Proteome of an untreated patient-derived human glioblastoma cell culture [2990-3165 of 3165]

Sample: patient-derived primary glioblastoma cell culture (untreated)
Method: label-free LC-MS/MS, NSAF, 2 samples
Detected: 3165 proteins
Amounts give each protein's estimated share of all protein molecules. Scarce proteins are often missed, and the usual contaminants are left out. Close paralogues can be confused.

rank,gene,description,abundance (ppm)
2990,RBM23,Probable RNA-binding protein 23,14
2991,XPO7,Exportin-7,14
2992,FUCA2,Plasma alpha-L-fucosidase,14
2993,ROCK1,Rho-associated protein kinase 1,14
2994,POLR1A,DNA-directed RNA polymerase I subunit RPA1,14
2995,ERC1,ELKS/Rab6-interacting/CAST family member 1,14
2996,LTBP3,Latent-transforming growth factor beta-binding protein 3,14
2997,TRIM21,E3 ubiquitin-protein ligase TRIM21,14
2998,GOLGA4,Golgin subfamily A member 4,14
2999,RB1,Retinoblastoma-associated protein,14
3000,MIA2,Melanoma inhibitory activity protein 2,14
3001,PAIP1,Polyadenylate-binding protein-interacting protein 1,14
3002,GPAT4,Glycerol-3-phosphate acyltransferase 4,14
3003,SCAF4,SR-related and CTD-associated factor 4,14
3004,ARID1A,AT-rich interactive domain-containing protein 1A,14
3005,TLN2,Talin-2,13
3006,UBA3,NEDD8-activating enzyme E1 catalytic subunit,13
3007,SYNE1,Nesprin-1,13
3008,MYO5A,Unconventional myosin-Va,13
3009,SCAF1,"Splicing factor, arginine/serine-rich 19",13
3010,EDEM3,ER degradation-enhancing alpha-mannosidase-like protein 3,13
3011,CUX1,Homeobox protein cut-like 1,13
3012,GSDME,Gasdermin-E,13
3013,CTR9,RNA polymerase-associated protein CTR9 homolog,13
3014,RBM33,RNA-binding protein 33,13
3015,PDHX,"Pyruvate dehydrogenase protein X component, mitochondrial",13
3016,POGLUT2,Protein O-glucosyltransferase 2,13
3017,NDC1,Nucleoporin NDC1,13
3018,NBAS,NBAS subunit of NRZ tethering complex,13
3019,RPTOR,Regulatory-associated protein of mTOR,13
3020,NFASC,Neurofascin,13
3021,CLSTN1,Calsyntenin-1,13
3022,PCM1,Pericentriolar material 1 protein,13
3023,TRIM5,Tripartite motif-containing protein 5,13
3024,KIF4A,Chromosome-associated kinesin KIF4A,13
3025,NCAPD2,Condensin complex subunit 1,13
3026,FAM120B,Constitutive coactivator of peroxisome proliferator-activated receptor gamma,13
3027,ABCC3,ATP-binding cassette sub-family C member 3,12
3028,NELFA,Negative elongation factor A,12
3029,RPRD2,Regulation of nuclear pre-mRNA domain-containing protein 2,12
3030,DHTKD1,2-oxoadipate dehydrogenase complex component E1,12
3031,DHX16,Pre-mRNA-splicing factor ATP-dependent RNA helicase DHX16,12
3032,OGT,UDP-N-acetylglucosamine--peptide N-acetylglucosaminyltransferase 110 kDa subunit,12
3033,LUZP1,Leucine zipper protein 1,12
3034,CNOT1,CCR4-NOT transcription complex subunit 1,12
3035,TRIM24,Transcription intermediary factor 1-alpha,12
3036,SKIC3,Superkiller complex protein 3,12
3037,RIF1,Telomere-associated protein RIF1,12
3038,GTF3C1,General transcription factor 3C polypeptide 1,12
3039,ELAPOR2,Endosome/lysosome-associated apoptosis and autophagy regulator family member 2,12
3040,BMS1,Ribosome biogenesis protein BMS1 homolog,12
3041,AFDN,Afadin,12
3042,NR3C1,Glucocorticoid receptor,12
3043,TSC22D1,TSC22 domain family protein 1,12
3044,STIM2,Stromal interaction molecule 2,12
3045,FRYL,Protein furry homolog-like,12
3046,STK11IP,Serine/threonine-protein kinase 11-interacting protein,12
3047,TMEM209,Transmembrane protein 209,12
3048,TMF1,TATA element modulatory factor,12
3049,ACBD5,Acyl-CoA-binding domain-containing protein 5,12
3050,MYO18A,Unconventional myosin-XVIIIa,12
3051,CARS2,"Probable cysteine--tRNA ligase, mitochondrial",12
3052,RBM28,RNA-binding protein 28,12
3053,CYP1B1,Cytochrome P450 1B1,11
3054,DSG2,Desmoglein-2,11
3055,PDGFRA,Platelet-derived growth factor receptor alpha,11
3056,UBR4,E3 ubiquitin-protein ligase UBR4,11
3057,TASOR,Protein TASOR,11
3058,CAD,Multifunctional protein CAD,11
3059,CDC42BPB,Serine/threonine-protein kinase MRCK beta,11
3060,DNAJC16,DnaJ homolog subfamily C member 16,11
3061,SUPT6H,Transcription elongation factor SPT6,11
3062,PDXDC1,Pyridoxal-dependent decarboxylase domain-containing protein 1,11
3063,CES2,Cocaine esterase,11
3064,WASHC5,WASH complex subunit 5,11
3065,ATP11C,Phospholipid-transporting ATPase IG,11
3066,TSR1,Pre-rRNA-processing protein TSR1 homolog,11
3067,UBQLN4,Ubiquilin-4,11
3068,NRIP1,Nuclear receptor-interacting protein 1,11
3069,NAA15,"N-alpha-acetyltransferase 15, NatA auxiliary subunit",11
3070,BRD8,Bromodomain-containing protein 8,11
3071,KLC4,Kinesin light chain 4,11
3072,FLAD1,FAD synthase,11
3073,COL14A1,Collagen alpha-1(XIV) chain,11
3074,NF2,Merlin,10
3075,ACO1,Cytoplasmic aconitate hydratase,10
3076,DDX52,Probable ATP-dependent RNA helicase DDX52,10
3077,UGGT2,UDP-glucose:glycoprotein glucosyltransferase 2,10
3078,TENM2,Teneurin-2,10
3079,SORL1,Sortilin-related receptor,9.9
3080,AGRN,Agrin,9.8
3081,DIP2B,Disco-interacting protein 2 homolog B,9.8
3082,AHDC1,Transcription factor Gibbin,9.7
3083,ZMYM3,Zinc finger MYM-type protein 3,9.6
3084,THOP1,Thimet oligopeptidase,9.5
3085,PTPN23,Tyrosine-protein phosphatase non-receptor type 23,9.4
3086,PARP12,Protein mono-ADP-ribosyltransferase PARP12,9.4
3087,MID1,E3 ubiquitin-protein ligase Midline-1,9.3
3088,PHRF1,PHD and RING finger domain-containing protein 1,9.3
3089,GFPT2,Glutamine--fructose-6-phosphate aminotransferase [isomerizing] 2,9.1
3090,FYCO1,FYVE and coiled-coil domain-containing protein 1,8.9
3091,INTS1,Integrator complex subunit 1,8.8
3092,KIDINS220,Kinase D-interacting substrate of 220 kDa,8.8
3093,ARID1B,AT-rich interactive domain-containing protein 1B,8.5
3094,DIDO1,Death-inducer obliterator 1,8.5
3095,SPTB,"Spectrin beta chain, erythrocytic",8.5
3096,HGS,Hepatocyte growth factor-regulated tyrosine kinase substrate,8.5
3097,SLC26A2,Sulfate transporter,8.4
3098,SV2A,Synaptic vesicle glycoprotein 2A,8.4
3099,GPATCH8,G patch domain-containing protein 8,8.3
3100,RBM6,RNA-binding protein 6,8.3
3101,CDK13,Cyclin-dependent kinase 13,8.2
3102,PLCD1,"1-phosphatidylinositol 4,5-bisphosphate phosphodiesterase delta-1",8.2
3103,APLP2,Amyloid beta precursor like protein 2,8.2
3104,OBSL1,Obscurin-like protein 1,8.1
3105,LRRC41,Leucine-rich repeat-containing protein 41,8.1
3106,DNMT1,DNA (cytosine-5)-methyltransferase 1,7.9
3107,SLC4A10,Sodium-driven chloride bicarbonate exchanger,7.9
3108,MKI67,Proliferation marker protein Ki-67,7.9
3109,ARHGAP21,Rho GTPase-activating protein 21,7.9
3110,TRIP11,Thyroid receptor-interacting protein 11,7.7
3111,PARP4,Protein mono-ADP-ribosyltransferase PARP4,7.6
3112,SMARCA4,SWI/SNF-related matrix-associated actin-dependent regulator of chromatin subfamily A member 4,7.6
3113,UBE3A,Ubiquitin-protein ligase E3A,7.5
3114,PPP4R3A,Serine/threonine-protein phosphatase 4 regulatory subunit 3A,7.5
3115,AMPD2,AMP deaminase 2,7.5
3116,PPP6R1,Serine/threonine-protein phosphatase 6 regulatory subunit 1,7.5
3117,INTS2,Integrator complex subunit 2,7.3
3118,PARP9,Protein mono-ADP-ribosyltransferase PARP9,7.3
3119,DNAAF5,Dynein axonemal assembly factor 5,7.3
3120,KDM3B,Lysine-specific demethylase 3B,7.3
3121,GTF3C2,General transcription factor 3C polypeptide 2,7.2
3122,EPB41,Protein 4.1,7.2
3123,WDR44,WD repeat-containing protein 44,7.2
3124,ANKHD1,Ankyrin repeat and KH domain-containing protein 1,7.1
3125,VAV2,Guanine nucleotide exchange factor VAV2,7.1
3126,TRIO,Triple functional domain protein,7.1
3127,CCDC88A,Girdin,7
3128,PPP1R10,Serine/threonine-protein phosphatase 1 regulatory subunit 10,7
3129,VPS11,Vacuolar protein sorting-associated protein 11 homolog,7
3130,WDR3,WD repeat-containing protein 3,7
3131,XPOT,Exportin-T,6.8
3132,ITPR3,"Inositol 1,4,5-trisphosphate-gated calcium channel ITPR3",6.8
3133,KIF23,Kinesin-like protein KIF23,6.5
3134,PHF3,PHD finger protein 3,6.4
3135,SHROOM3,Protein Shroom3,6.2
3136,ATRX,Transcriptional regulator ATRX,6.2
3137,DCAF1,DDB1- and CUL4-associated factor 1,6.2
3138,PI4KA,Phosphatidylinositol 4-kinase alpha,6.1
3139,ASCC3,Activating signal cointegrator 1 complex subunit 3,6
3140,NOL6,Nucleolar protein 6,5.7
3141,PDE4DIP,Myomegalin,5.6
3142,CSPG4,Chondroitin sulfate proteoglycan 4,5.5
3143,ANK2,Ankyrin-2,5.5
3144,PPFIA1,Liprin-alpha-1,5.5
3145,XPO5,Exportin-5,5.2
3146,CLASP2,CLIP-associating protein 2,5.1
3147,USP47,Ubiquitin carboxyl-terminal hydrolase 47,4.8
3148,ITPR1,"Inositol 1,4,5-trisphosphate-gated calcium channel ITPR1",4.6
3149,AQR,RNA helicase aquarius,4.4
3150,ARHGAP35,Rho GTPase-activating protein 35,4.4
3151,GEMIN5,Gem-associated protein 5,4.4
3152,ZFYVE16,Zinc finger FYVE domain-containing protein 16,4.3
3153,CEP170,Centrosomal protein of 170 kDa,4.1
3154,SAMD9,Sterile alpha motif domain-containing protein 9,4.1
3155,HTT,Huntingtin,4.1
3156,KIF21A,Kinesin-like protein KIF21A,3.9
3157,COL4A2,Collagen alpha-2(IV) chain,3.8
3158,LAMA3,Laminin subunit alpha-3,3.7
3159,PARP14,Protein mono-ADP-ribosyltransferase PARP14,3.5
3160,SPEN,Msx2-interacting protein,3.4
3161,TNC,Tenascin,2.8
3162,HECTD1,E3 ubiquitin-protein ligase HECTD1,2.5
3163,TEX15,Testis-expressed protein 15,2.4
3164,MDN1,Midasin,2.2
3165,VPS13C,Intermembrane lipid transfer protein VPS13C,1.8